OsJ_33355 Carboxypeptidase in Oryza sativa [B9G9Z2]

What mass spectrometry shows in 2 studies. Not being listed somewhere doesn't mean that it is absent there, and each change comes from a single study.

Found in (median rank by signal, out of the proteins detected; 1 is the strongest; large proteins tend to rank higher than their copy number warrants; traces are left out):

seed  #2800 of 6000 (1 study)
leaf  #3600 of 7700 (2 studies, 2500 to 4700)

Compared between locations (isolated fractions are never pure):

Oryza sativa | seed vs leaf | 1.9-fold higher (n=3)